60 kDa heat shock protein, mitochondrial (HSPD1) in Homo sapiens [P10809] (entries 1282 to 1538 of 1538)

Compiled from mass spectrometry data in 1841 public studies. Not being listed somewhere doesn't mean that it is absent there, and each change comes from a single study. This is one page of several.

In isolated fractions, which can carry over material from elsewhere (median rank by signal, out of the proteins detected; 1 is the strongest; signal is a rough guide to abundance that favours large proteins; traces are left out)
• MHCC97L cells, culture medium	no. 210 of 1100 (1 study)
• cerebral cortex, insoluble fraction	no. 220 of 1200 (1 study)
• aorta, whole extract	no. 300 of 2000 (1 study)
• HEK293F cells, nucleus	no. 480 of 5100 (1 study)
• C91/PL cells, virions (Homo sapiens with Human T-lymphotropic virus 1)	no. 310 of 2100 (1 study)
• MIA PaCa-2 cells, cell surface	no. 250 of 1300 (1 study)
• iPSC-derived cardiomyocytes, culture medium	no. 270 of 1500 (1 study)
• PANC-1 cells, culture medium	no. 330 of 2200 (2 studies, 230 to 420)
• A549 cells, early endosomes (Homo sapiens with Influenza A virus)	no. 600 of 7400 (1 study)
• HPDE6-C7 cells, cell-derived extracellular matrix	no. 170 of 570 (1 study)
• brain microvascular endothelial cells, extracellular vesicles (Homo sapiens with Escherichia coli)	no. 250 of 1200 (1 study)
• hemodialysis filter membrane eluate, eluate	no. 240 of 1000 (1 study)
• COLO 205 cells, extracellular vesicles	no. 340 of 2100 (1 study)
• HEK293 cells, cytosol	no. 350 of 2200 (2 studies, 64 to 630)
• induced pluripotent stem cells, culture medium	no. 300 of 1600 (1 study)
• JEG-3 cells, extracellular vesicles (Homo sapiens with Zika virus)	no. 300 of 1600 (1 study)
• mammary epithelial cells, ribosomes	no. 230 of 880 (1 study)
• fibroblasts, culture medium	no. 240 of 970 (2 studies, 110 to 370)
• T24 cells, extracellular matrix	no. 240 of 880 (1 study)
• SUIT-2 cells, culture medium	no. 370 of 1900 (1 study)
• PANC-1 cells, cell surface	no. 330 of 1400 (1 study)
• colorectal cancer organoids, culture medium	no. 530 of 3700 (1 study)
• pancreatic stellate cells, culture medium	no. 300 of 1100 (1 study)
• H1975 cells, culture medium	no. 310 of 1200 (1 study)
• HaCaT cells, cell surface	no. 310 of 1100 (1 study)
• middle frontal gyrus, membranes	no. 380 of 1700 (1 study)
• foreskin fibroblasts, nucleus	no. 620 of 4500 (1 study)
• MIHA cells, extracellular vesicles	no. 400 of 1800 (1 study)
• MOLM-14 cells, extracellular vesicles	no. 500 of 2800 (1 study)
• K562 cells, extracellular vesicles	no. 400 of 1700 (2 studies, 200 to 590)
• MRC-5 cells, membranes	no. 420 of 1800 (2 studies, 160 to 670)
• ASC52telo cells, extracellular vesicles	no. 630 of 3700 (1 study)
• mesenchymal stromal cells, extracellular vesicles	no. 480 of 2200 (1 study)
• JEG-3 cells, extracellular vesicles	no. 420 of 1600 (1 study)
• breast fibroblasts, extracellular vesicles	no. 450 of 1900 (1 study)
• AsPC-1 cells, culture medium	no. 380 of 1300 (1 study)
• myotubes, culture medium	no. 530 of 2500 (1 study)
• ascites, extracellular vesicles	no. 440 of 1500 (1 study)
• pancreatic stellate cells, cell surface	no. 520 of 1800 (1 study)
• myoblasts, membranes	no. 800 of 3000 (1 study)

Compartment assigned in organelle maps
• mitochondrion	U2OS cells, NCI-H1975 cells, NCI-H2009 cells, MRC-5 cells, fibroblasts, HFFF2 cells, liver, HEK293 cells, SGBS adipocytes, THP-1 cells, iNeurons, iPSC-CMs, A549 cells

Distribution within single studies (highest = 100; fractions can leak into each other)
• prostate cancer cell lines 100, biliary tract cancer cell lines 87, endometrium cancer cell lines 73, autonomic ganglia cancer cell lines 70, down to thyroid cancer cells 33
• PC-3 cells 100, ABC-1 cells 58, RERF-LC-KJ cells 25
• HCC1937 cells 100, LCC2 cells 75, HCC1569 cells 73, SK-BR-3 cells 68, down to HCC70 cells 48
• HCC1937 cells 100, HCC2157 cells 73, HCC1599 cells 68, SUM185PE cells 66, down to BT-549 cells 47
• PANC-1 cells 100, BxPC-3 cells 80, HPNE cells 34
• hepatocytes 100, Kupffer cells 27, liver sinusoidal endothelial cells 14, hepatic stellate cells 14
• induced pluripotent stem cells 100, embryoid bodies 70, foreskin fibroblasts 32
• embryonic stem cells 100, embryoid bodies 80, foreskin fibroblasts 54
• embryonic stem cells 100, embryoid bodies 66, foreskin fibroblasts 51
• BV-173 cells cell surface 100, SUP-B15 cells cell surface 52, TOM-1 cells cell surface 38, SEM cells cell surface 38, down to REH cells cell surface 13
• HL-60 cells 100, NB4 cells 81, HEL92.1.7 cells 67, THP-1 cells 63, down to MM1 cells 32
• SU.86.86 cells 100, KYSE-270 cells 63, COR-L24 cells 36, TT cells 22
• medial ganglionic eminence 100, spinal cord 98, cerebral cortex 85, cerebellar cortex 78, down to subplate 43
• Caco-2 cells membranes 100, PNT2 cells membranes 16, SK-BR-3 cells membranes 14
• NUGC cells 100, MKN cells 48, HFE cells 31
• fractions of trophectoderm stem cells: nanovesicles 100, whole 74, extracellular vesicles 26
• HCT116 cells 100, HEK293T cells 71, U2OS cells 60, RPE1 cells 39
• HepG2 cells 100, PLC/PRF/5 cells 50, Hep3B cells 50, HuH-6 cells 50, down to HLF cells 30
• MIA PaCa-2 cells 100, AsPC-1 cells 80, Panc 10.05 cells 78, PANC-1 cells 50, down to SW1990 cells 40
• HepG2 cells 100, PLC/PRF/5 cells 50, Huh-6 cells 50, Hep3B cells 50, down to HLF cells 30
• PANC-1 cells 100, PANC-1 and stellate cell co-culture 85, pancreatic stellate cells 30
• PANC-1 cells 100, PANC-1 and stellate cell co-culture 88, pancreatic stellate cells 40
• KURAMOCHI cells 100, OVSAHO cells 94, IGROV1 cells 83, NIH:OVCAR-3 cells 72, down to JHOC-5 cells 43
• bone marrow reticulocytes 100, reticulocytes 3, red blood cells 1
• gastric tumor tissue 100, gastric tumor tissue immune cells 48, gastric tumor stroma 21
• fractions of neural stem cells: cytosol 100, whole 97, nucleus 31
• MCF-12F cells mitochondria 100, MDA-MB-231 cells mitochondria 39, T47D cells mitochondria 34
• MCF10A cells 100, BT-549 cells 31, MDA-MB-231 cells 27
• fractions of HEK293T cells: whole 100, REEP5-positive ER membrane vesicles 20, microsomes 20
• fractions of HEK293T cells: whole 100, SEC61b-positive ER membrane vesicles 49, microsomes 16
• fractions of MDA-MB-231 cells: motile vesicles 100, blebbisomes 52, large extracellular vesicles 35, small extracellular vesicles 1

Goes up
• human 22Rv1 prostate cancer cells vs human RWPE-1 benign prostate epithelial cells; 22Rv1 prostate cancer cells vs benign RWPE-1 cells, both in MEM: 1.9× (n=3)
• human A375 melanoma cells; CR-1-31-B (10 nM, 36 h) vs DMSO: 1.5× (n=4)
• adrenal gland tissue from children; adrenocortical tumour vs normal adrenal tissue: 2× (n=32)
• albumin-depleted amniotic fluid from pregnant women; about 26 weeks vs about 20 weeks of gestation: 1.3× (n=7)
• aortic valve tissue from human patients; severe calcific aortic stenosis vs non-stenotic controls: 2.1× (n=9)
• primary human brain astrocytes cultured from healthy cortical tissue; SARS-CoV-2 infection vs mock: 1.9× (n=3)
• primary human brain astrocytes cultured from healthy cortical tissue; HIV-1 and SARS-CoV-2 co-infection vs mock: 2.1× (n=3)
• primary B cells isolated from human peripheral blood and cultured; EBV infection (2 days) vs uninfected: 1.7× (n=3)
• primary B cells isolated from human peripheral blood and cultured; EBV infection (4 days) vs uninfected: 1.8× (n=3)
• primary B cells isolated from human peripheral blood and cultured; EBV infection (7 days) vs uninfected: 1.9× (n=3)
• primary B cells isolated from human peripheral blood and cultured; EBV infection (14 days) vs uninfected: 1.8× (n=3)
• primary B cells isolated from human peripheral blood and cultured; EBV infection (28 days) vs uninfected: 1.8× (n=3)
• chromatin fraction of human BLaER1 cells; 24 h after induction vs uninduced, both DMSO vehicle: 1.6× (n=3)
• sorted CD14++CD16- classical blood monocytes of adults; ARDS vs healthy control: 1.9× (n=4)
• human bone marrow-derived mesenchymal stromal cells expanded in culture; adipogenic differentiation (14 days) vs undifferentiated: 1.7× (n=5)
• human bone marrow reticulocytes vs human circulating reticulocytes isolated from peripheral blood; bone marrow (immature) reticulocytes vs circulating reticulocytes: 32× (n=4)
• human carotid artery tissue; complicated lesion vs healthy artery: quantified only in Complicated lesion (n=5)
• human carotid artery tissue; complicated lesion vs atheromatous plaque: quantified only in Complicated lesion (n=5)
• formalin-fixed paraffin-embedded tissue from colorectal cancer patients; primary colorectal cancer tumour vs normal colon tissue: 1.5× (n=16)
• colorectal cancer patient-derived organoid cells expanded in culture; interferon gamma (600 ng/ml, 48 h) vs DMSO vehicle control: 1.6× (n=3)
• 10-week cortical organoids differentiated from human induced pluripotent stem cells vs human induced pluripotent stem cells (UCLiOO017-A-1 line); cortical organoids (BrainPhys medium) vs undifferentiated iPSCs: 1.6× (n=3)
• cultured human cells; STM METTL3 inhibitor vs DMSO: 1.3× (n=4)
• extracellular matrix purified from cultured human dermal fibroblasts with inducible shRNA, treated with sorbitol; doxycycline-induced anti-PRSS35 shRNA vs anti-PRSS35 shRNA without doxycycline (DMSO): 1.9× (n=3)
• normal human dermal fibroblasts cultured in vitro; conversion into adipocyte-like cells vs non-converted fibroblasts: 1.5× (n=6)
• human neocortex-derived neuroepithelial stem cell cultures; 60 days of differentiation vs undifferentiated stem cells: 2.4× (n=3)
• human neocortex-derived neuroepithelial stem cell cultures; 90 days of differentiation vs undifferentiated stem cells: 1.8× (n=3)
• human neocortex-derived neuroepithelial stem cell cultures; 120 days of differentiation vs undifferentiated stem cells: 2× (n=2)
• adipocytes differentiated in culture from stromal vascular fraction cells of human subcutaneous adipose tissue; rosiglitazone vs solvent control: 3.9× (n=7)
• laser-microdissected epithelial cells from human fallopian tube lesions and high-grade serous carcinoma; invasive carcinoma vs FOXJ1-negative epithelium: 1.7× (n=6)
• culture medium of human HaCaT keratinocytes; V8 protease (24 h) vs vehicle control: 1.5× (n=5)
• extracellular vesicles from human HEK-293T cells; TSPAN3 overexpression vs CD63 overexpression: 2.4× (n=3)
• human HFF-1 foreskin fibroblasts; HCMV infection (72 h) vs mock, in wild-type cells: 1.7× (n=4)
• human HFF-1 foreskin fibroblasts; HCMV infection (72 h) vs mock, in ZAP knockout cells: 1.8× (n=4)
• human HMC3 microglial cells; narciclasine (24 h) vs DMSO: 1.6× (n=3)
• human HMC3 microglial cells; Torin2 (24 h) vs DMSO: 1.5× (n=3)
• human HT-1080 fibrosarcoma cells; RSL3 vs vehicle (DMSO): 1.5× (n=3)
• human Huh7 hepatoma cells; MERS-CoV infection (24 h) vs mock: 1.9× (n=3)
• human imBMEP-A immortalized bone marrow erythroid progenitor cells; day 7 vs day 0 of differentiation: 2.1× (n=8)
• proliferative early-passage human IMR90 lung fibroblasts; DMAG-17 (3 days) vs untreated: 1.6× (n=3)
• human induced pluripotent stem cells 201B7 vs human dermal fibroblasts HDF1388 in culture; iPSC 201B7 vs parental dermal fibroblasts: 1.6× (n=3)
• infrarenal abdominal aorta tissue from human adults; aneurysm tissue without thrombus vs control aorta: 2.2× (n=5)
• human Ff-I01 iPSCs differentiated into hepatocyte-like cells in 2D culture; day 17 of differentiation vs day 0 iPSCs: 1.9× (n=2)
• human K562 chronic myeloid leukemia cells and their imatinib-resistant derivative ImR; imatinib-resistant ImR vs parental K562, both drug-free: 1.3× (n=4)
• human KKU-100 cholangiocarcinoma cells; 25 µM rosiglitazone (72 h) vs untreated: 1.7× (n=3)
• human LNCaP prostate cancer cells vs human RWPE-1 benign prostate epithelial cells; LNCaP prostate cancer cells vs benign RWPE-1 cells, both in MEM: 2.1× (n=3)
• surgically resected lung tissue from lung adenocarcinoma patients; lung adenocarcinoma vs matched adjacent normal lung: 1.9× (n=22)
• human MCF7 breast cancer cells; tamoxifen-resistant (TAMR) vs parental, both serum-starved and unstimulated: 1.8× (n=3)
• serum-free culture medium of human MDA-MB-231 breast cancer cells; palbociclib (7 days) vs DMSO: 1.9× (n=3)
• human MDA-MB-231 triple-negative breast cancer cells; radioresistant vs parental (radiosensitive): 1.7× (n=3)
• human MM.1S multiple myeloma cells; E14 (1 µM, 18 h) vs DMSO: 2.2× (n=4)
• pancreatic cells differentiated in vitro from human embryonic stem cell line HUES8; day 59 duct-like organoids vs day 13 pancreatic progenitors: 1.7× (n=3)
• human PaTu-8902 pancreatic cancer cells; 500 nM brequinar (7 days) vs DMSO: 1.4× (n=3)
• human PaTu-8902 pancreatic cancer cells; 5 uM brequinar (7 days) vs DMSO: 1.4× (n=3)
• single human PC3 prostate cancer cells; cisplatin-induced drug-resistant cells vs parental: 1.6× (n=72)
• laser-microdissected cells from formalin-fixed prostate tissue of a patient with signet ring cell carcinoma; signet ring carcinoma cells vs non-cancerous epithelial cells: 1.9× (n=3)
• human RC-K8 lymphoma cell clones; ZNF217 knockout vs wild type: 1.4× (n=4)
• human ReNcell neural stem cells differentiated into neurons; day 18 vs day 0 of neuronal induction, 3D culture: 1.3× (n=2)
• in vitro differentiated human SGBS adipocytes; 10 µM TBBPA vs DMSO (8 days): 1.5× (n=4)
• patient-derived SU-DIPGXIII diffuse midline glioma cells; FB23-2 (8 µM, 24 h) vs DMSO: 2× (n=3)
• human SW620 colorectal cancer cells; oxaliplatin vs untreated, both with OGT knockdown: 1.7× (n=3)
• in vitro stimulated primary human T cells; chronic vs acute stimulation at day 8: 2.3× (n=3)
• PMA-differentiated human THP-1 macrophages; MVA infection (12 h) vs mock-infected (12 h): 1.4× (n=2)
• PMA-differentiated human THP-1 macrophages; MVA infection with cytosine arabinoside (12 h) vs mock-infected (12 h): 1.4× (n=2)
• PMA-differentiated human THP-1 macrophages vs human THP-1 cells; PMA-differentiated M0 macrophages vs undifferentiated THP-1 monocytes: 1.5× (n=3)
• tumour interstitial fluid from human skin tumour biopsies; squamous cell carcinoma vs basal cell carcinoma: 2.1× (n=7)
• chromatin fraction of human U2OS cells; H2O2 (60 min) vs untreated: 1.7× (n=4)
• human UM-Chor1 chordoma cells expressing Cas9; TBXT-inhibiting DARPin D4 vs control DARPin E3_5, both with IGFBP3 knockout: 1.7× (n=3)
• human WI-38 fibroblasts made senescent by etoposide treatment; RAD23B siRNA vs non-targeting control siRNA, in etoposide-induced senescent cells: 1.3× (n=4)

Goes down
• human A375 melanoma cells; TYW2 knockout vs wild type: 1.7× (n=6)
• human acute myeloid leukaemia cells; TGS1 knockdown vs control shRNA: 1.6× (n=3)
• human ASC/TERT1 adipose-derived mesenchymal stem cells carrying an empty vector; osteogenic induction for 14 days vs growth medium (day 0), mock control cells: 1.6× (n=3)
• high-abundance-protein-depleted serum from adult humans; COVID-19 patients vs healthy controls: 1.6× (n=7)
• cultured human bone marrow mesenchymal stem cells; anoxia vs 20% oxygen: 1.9× (n=3)
• human BT-549 breast cancer cells vs human MCF-10A breast epithelial cells; BT-549 triple-negative breast cancer cells vs non-tumorigenic MCF-10A cells: 3.2× (n=9)
• engineered cardiac microtissues from human embryonic stem cell-derived cardiomyocytes and fibroblasts; hESC-macrophage engraftment vs no macrophages, day 3: 1.6× (n=7)
• engineered cardiac microtissues from human embryonic stem cell-derived cardiomyocytes and fibroblasts; hESC-macrophage engraftment vs no macrophages, day 14: 1.9× (n=9)
• human cerebral organoids derived from stem cells; day 25 vs day 0 of differentiation: 1.8× (n=4)
• human cerebral organoids derived from stem cells; day 43 vs day 0 of differentiation: 2.1× (n=4)
• human cerebral organoids derived from stem cells; day 70 vs day 0 of differentiation: 2.3× (n=4)
• human cerebral organoids derived from stem cells; day 120 vs day 0 of differentiation: 2.2× (n=4)
• embryoid bodies differentiated from human hi12 iPSCs vs human hi12 induced pluripotent stem cells; embryoid bodies vs iPSCs: 1.4× (n=3)
• embryoid bodies differentiated from human HS980 embryonic stem cells vs human HS980 embryonic stem cells; embryoid body differentiation vs undifferentiated stem cells: 1.5× (n=3)
• human HEK293T cells; MLN4924 vs DMSO in cysteine-free medium: 1.7× (n=4)
• hepatic progenitor cells (day 9 of differentiation) derived from human embryonic stem cells; HNF4A DNA-binding domain deletion vs wild type, at day 9: 2.1× (n=4)
• immature hepatocytes (day 16 of differentiation) derived from human embryonic stem cells; HNF4A DNA-binding domain deletion vs wild type, at day 16: 2.1× (n=4)
• human hTERT RPE-1 retinal pigment epithelial cells; ionizing radiation-induced senescence vs proliferating cells: 2× (n=4)
• secretome (conditioned medium) of human Huh-7 cells; 5 uM alpha-amanitin (24 h) vs DMSO control: 1.3× (n=2)
• human hiPSC-derived Ngn2-induced neurons vs human hiPSCs; Ngn2-induced neurons (18 days) vs hiPSCs: 2.2× (n=2)
• H9 human embryonic stem cells differentiating into induced neurons by NGN2 induction; day 2 vs day 0 of neuronal differentiation: 1.5× (n=2)
• H9 human embryonic stem cells differentiating into induced neurons by NGN2 induction; day 4 vs day 0 of neuronal differentiation: 1.8× (n=2)
• H9 human embryonic stem cells differentiating into induced neurons by NGN2 induction; day 6 vs day 0 of neuronal differentiation: 1.9× (n=2)
• H9 human embryonic stem cells differentiating into induced neurons by NGN2 induction; day 8 vs day 0 of neuronal differentiation: 1.9× (n=2); this study has 2 more such comparisons
• human iPSC-derived endothelial cells vs human induced pluripotent stem cells; iPSC-derived endothelial cells (day 21) vs undifferentiated iPSCs: 1.8× (n=3)
• human Ff-I01 iPSCs differentiated into hepatocyte-like cells in 2D culture; day 4 of differentiation vs day 0 iPSCs: 1.5× (n=2)
• human K029A melanoma cells; chronic BRAF-inhibitor resistant vs parental, both DMSO-treated: 1.4× (n=3)
• formalin-fixed paraffin-embedded kidney explant tissue from humans; diabetic kidney disease vs non-diseased kidney: 1.9× (n=5)
• formalin-fixed paraffin-embedded liver tissue from patients with hepatocellular carcinoma; lymphocyte-rich hepatocellular carcinoma vs adjacent normal tissue: 1.6× (n=13)
• human LUHMES cells differentiated towards neurons in culture; day 15 of differentiation vs day 0, wild type: 2.1× (n=3)
• human MCF10A cells; TGF-β1 (10 days) vs untreated: 1.3× (n=2)
• human MDA-MB-231 triple-negative breast cancer cells; TR-57 (150 nM, 48 h) vs DMSO vehicle: 3.3× (n=11)
• human MDA-MB-231 breast cancer cells vs human MCF-10A breast epithelial cells; MDA-MB-231 triple-negative breast cancer cells vs non-tumorigenic MCF-10A cells: 3.7× (n=9)
• WHO grade I meningioma tumour tissue from patients; formalin-fixed paraffin-embedded vs fresh frozen preservation: 2.9× (n=8)
• extracellular vesicles secreted by human MOLM-14 acute myeloid leukemia cells; 100 nM crenolanib vs DMSO control: 1.6× (n=3)
• iPSC-derived neural stem cells from human donors; 3D neurosphere culture vs 2D monolayer culture: 1.5× (n=5)
• 3D neural stem cell spheroids derived from human SBAD2 iPSCs by neural induction vs human SBAD2 induced pluripotent stem cells; day 21 neural stem cells vs day 0 iPSCs: 2.1× (n=5)
• human erythrocytes isolated from peripheral blood vs human circulating reticulocytes isolated from peripheral blood; erythrocytes vs circulating reticulocytes: 11× (n=4)
• human ReNcell neural stem cells differentiated into neurons; day 3 vs day 0 of neuronal induction, 2D culture: 1.4× (n=2)
• sonicate fluid from arthroplasty components removed at revision surgery from people; periprosthetic joint infection vs non-infectious arthroplasty failure: 2.1× (n=24)
• human pluripotent stem cells differentiating into cerebral organoids; 4 days vs 0 min of differentiation: 1.4× (n=4)
• human pluripotent stem cells differentiating into cerebral organoids; 8 days vs 0 min of differentiation: 1.5× (n=4)
• culture supernatant of human U937 cells; TNF plus Smac mimetic plus IDN-6556 (3 h) vs untreated: 1.6× (n=4)

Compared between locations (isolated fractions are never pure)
• Homo sapiens; embryonal carcinoma cells vs foreskin fibroblasts: 1.9× higher (n=3)
• Homo sapiens A549 cells; late vs early endosomes, infected without amphotericin B: 3.1× higher (n=3)
• guanidine-HCl extracts of thoracic aortic aneurysm tissue from patients; anion exchange late peak vs protein extract: 7.7× lower (n=3)
• guanidine-HCl extracts of thoracic aortic aneurysm tissue from patients; heparin cation exchange peak vs protein extract: 26× lower (n=4)
• Homo sapiens ascites; EV-rich SEC fraction vs bulk protein SEC fraction: 24× higher (n=12)
• extracellular vesicles isolated by density gradient from postmortem brain tissue of individuals with Alzheimer's disease; density fraction 4 (endo-lysosomal-enriched EVs) vs fraction 1 (plasma membrane-enriched EVs): 2.5× lower (n=8)
• extracellular vesicles isolated by density gradient from postmortem brain tissue of individuals with Alzheimer's disease; density fraction 7 (mitochondria-enriched EVs) vs fraction 4 (endo-lysosomal-enriched EVs): 2× higher (n=8)
• extracellular vesicles isolated by density gradient from postmortem brain tissue of individuals with Alzheimer's disease; density fraction 8 vs fraction 1: 2.2× higher (n=5)
• archival FFPE triple-negative breast cancer tissue, laser-microdissected cellular neighborhoods; immune-enriched vs tumor-enriched cellular neighborhood: 2.1× lower (n=4)
• Homo sapiens; cancer-associated fibroblasts vs cancer cell lines: 2.2× lower (n=3)
• Homo sapiens cardiac progenitor cells extracellular vesicles; P1 subpopulation vs unfractionated bulk sEVs: 2.8× lower (n=4)
• Homo sapiens CD4+ T cells; membrane/organelle fraction vs cytosol, resting cells: 5× higher (n=3)
• Homo sapiens cultured cells; nucleus vs cytoplasm in mock-infected cells: 3.6× lower (n=4)
• Homo sapiens; cultured fibroblasts vs cultured keratinocytes: 2.4× lower (n=5)
• conditioned medium of human DiFi colorectal cancer cells; supermeres vs extracellular vesicle pellet, 2D culture: 2.7× higher (n=3)
• conditioned medium of human DiFi colorectal cancer cells; exomeres vs extracellular vesicle pellet, 3D culture: 3.5× lower (n=3)
• conditioned medium of human DiFi colorectal cancer cells; supermeres vs extracellular vesicle pellet, 3D culture: 4.8× lower (n=3)
• Homo sapiens; embryonic stem cells vs foreskin fibroblasts: 1.8× higher (n=3)
• Homo sapiens; fibroblasts vs embryonic stem cells: 3.5× lower (n=3)
• Homo sapiens; fibroblasts vs iPSCs: 3× lower (n=3)
• Homo sapiens; foreskin fibroblasts vs H9 embryonic stem cells: 1.9× lower (n=3)
• Homo sapiens; foreskin fibroblasts vs HS980 embryonic stem cells: 2× lower (n=3)
• Homo sapiens foreskin fibroblasts; nuclear vs cytoplasmic fraction, mock-infected: 2.7× lower (n=3)
• Homo sapiens; tumor cell regions vs cancer-associated fibroblast regions: 4.3× higher (n=3)
• Homo sapiens HEK293F cells; nuclear fraction vs cytoplasmic fraction: 7.3× lower (n=4)
• human HEK293T cells expressing cleavable epitope-tagged REEP5; microsomes vs cell lysate: 4.7× lower (n=3)
• human HEK293T cells expressing cleavable epitope-tagged SEC61b; microsomes vs cell lysate: 5.8× lower (n=3)
• Homo sapiens; hepatic stellate cells vs hepatocytes: 6.3× lower (n=3)
• Homo sapiens; HepG2 cells vs PH5CH hepatocytes: 2.6× higher (n=3)
• Homo sapiens; HT-29 cells vs iPSCs: 1.4× higher (n=3)
• Homo sapiens; Huh-7 Lunet hepatoma cells vs HEK293 cells: 1.5× higher (n=4)
• Homo sapiens; HUVECs vs iPSCs: 1.8× lower (n=3)
• Homo sapiens; hiPS cells vs HEK293 cells, both carrying inducible KRAB-dCas9: 1.7× higher (n=3)
• extracellular vesicles from conditioned medium of human Jurkat cells; 30,000 g pellet vs 10,000 g pellet: 2.4× lower (n=3)
• extracellular vesicles from conditioned medium of human Jurkat cells; 100,000 g pellet vs 10,000 g pellet: 12× lower (n=3)
• Homo sapiens; KURAMOCHI vs CAOV3 cells: 1.7× higher (n=6)
• Homo sapiens; liver sinusoidal endothelial cells vs hepatocytes: 7× lower (n=3)
• Homo sapiens; low-density vs normal-density neutrophils, both after surgery: 2.2× higher (n=4)
• laser-microdissected formalin-fixed paraffin-embedded lung sections from people with idiopathic pulmonary fibrosis; blood vessels vs alveoli: 1.8× lower (n=3)
• Homo sapiens extracellular vesicles; MDA-MB-231 exosomes vs MCF7 exosomes: 4.5× lower (n=4)
• extracellular vesicles from human MDA-MB-231 breast cancer cells; MoVes vs small EVs: 250× higher (n=3)
• serum-free conditioned medium of human MRC5 lung fibroblasts; extracellular vesicle fraction vs soluble factor fraction: 2.5× lower (n=5)
• Homo sapiens; stroma vs tumor epithelium: 2.4× lower (n=15)
• Homo sapiens prefrontal cortex; large EVs vs small EVs, both from non-demented controls: 2.4× higher (n=3, technical repeats)
• Homo sapiens; SCC-25 cells vs HSC-6 cells: 1.6× lower (n=3)
• Homo sapiens; subacromial bursa vs supraspinatus tendon: 1.7× higher (n=7)
• human SW480 colorectal cancer cells; small extracellular vesicles vs cell lysate: 1500× lower (n=3)
• human SW480 colorectal cancer cells; large extracellular vesicles vs cell lysate: 120× lower (n=3)
• human SW480 colorectal cancer cells; small membrane-bound remnants vs cell lysate: 8.7× lower (n=3)
• human SW620 colorectal cancer cells; large extracellular vesicles vs cell lysate: 70× lower (n=3)
• human SW620 colorectal cancer cells; small membrane-bound remnants vs cell lysate: 7× lower (n=3)
• Homo sapiens trophectoderm stem cells; extracellular vesicles vs whole cell lysate: 2.6× lower (n=6)
• Homo sapiens; type 2 vs type 1 fibres, before training: 1.6× lower (n=4)
• Homo sapiens white matter; purified myelin vs white matter homogenate: 2.7× lower (n=2)

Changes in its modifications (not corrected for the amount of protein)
• K125 GlyGly(K) remnant of ubiquitin and ISG15 conjugation (P10809): lipid droplets isolated from oleic acid-treated, Mycobacterium tuberculosis-infected human THP-1 macrophages; ISG15 knockdown vs control: 1.9× lower (n=3)
• K130 GlyGly(K) remnant of ubiquitin and ISG15 conjugation (P10809): lipid droplets isolated from oleic acid-treated, Mycobacterium tuberculosis-infected human THP-1 macrophages; ISG15 knockdown vs control: 2.4× lower (n=3)
• K133 GlyGly(K) remnant of ubiquitin and ISG15 conjugation (P10809): lipid droplets isolated from oleic acid-treated, Mycobacterium tuberculosis-infected human THP-1 macrophages; ISG15 knockdown vs control: 1.9× lower (n=3)
• K301 acetylation (P10809): human JJN3 multiple myeloma cells; KANSL2 knockout vs wild type: 1.3× higher (n=4)
• K82 GlyGly(K) remnant of ubiquitin and ISG15 conjugation (P10809): lipid droplets isolated from oleic acid-treated, Mycobacterium tuberculosis-infected human THP-1 macrophages; ISG15 knockdown vs control: 2.9× lower (n=3)
• K87 GlyGly(K) remnant of ubiquitin and ISG15 conjugation (P10809): lipid droplets isolated from oleic acid-treated, Mycobacterium tuberculosis-infected human THP-1 macrophages; ISG15 knockdown vs control: quantified only in Control (n=3)
• S232 phosphorylation (P10809): human BT-474 cells; 10% serum (10 min) vs untreated: 19× lower (n=4)
• S232 phosphorylation (P10809): human ML-1 cells; 10% serum (10 min) vs untreated: 6.2× lower (n=4)
• S67 phosphorylation (P10809): human PANC-1 pancreatic carcinoma cells; vvDD-IL2 vaccinia virus infection vs mock: 1.3× higher (n=4)
• S67 phosphorylation (P10809): human pluripotent stem cells differentiating into cerebral organoids; 4 days vs 0 min of differentiation: 1.5× lower (n=4)
• S67 phosphorylation (P10809): human pluripotent stem cells differentiating into cerebral organoids; 8 days vs 0 min of differentiation: 1.7× lower (n=4)
• S70 phosphorylation (P10809): human BE(2)-C MYCN-amplified neuroblastoma cells; vincristine vs untreated: 4.2× higher (n=3)
• S70 phosphorylation (P10809): washed blood platelets from healthy adult volunteers; CRP-XL (10 µg/ml, 5 min) vs resting: 1.3× lower (n=5)
• S70 phosphorylation (P10809): human OVCAR5 ovarian cancer cells; cisplatin for 24 h vs untreated, V5-CT45 cells: 2.3× lower (n=4)
• S70 phosphorylation (P10809): human pluripotent stem cells differentiating into cerebral organoids; 8 days vs 0 min of differentiation: 1.4× lower (n=4)
• Y223 phosphotyrosine (P10809): human TMD8 lymphoma cells expressing BTK; pirtobrutinib vs DMSO in wild-type BTK cells: 2.1× higher (n=2)
• Y227 phosphotyrosine (P10809): washed blood platelets from healthy adult volunteers; CRP-XL (10 µg/ml, 5 min) vs resting: 2.1× lower (n=5)
• Y243 phosphotyrosine (P10809): human TMD8 lymphoma cells expressing BTK; BTK L528W vs wild-type BTK, both DMSO-treated: 1.7× higher (n=2)
• Y243 phosphotyrosine (P10809): human TMD8 lymphoma cells expressing BTK; pirtobrutinib vs DMSO in wild-type BTK cells: 3.2× higher (n=2)
• Y90 phosphorylation (P10809): human ML-1 cells; 10% serum (10 min) vs untreated: 3× higher (n=4)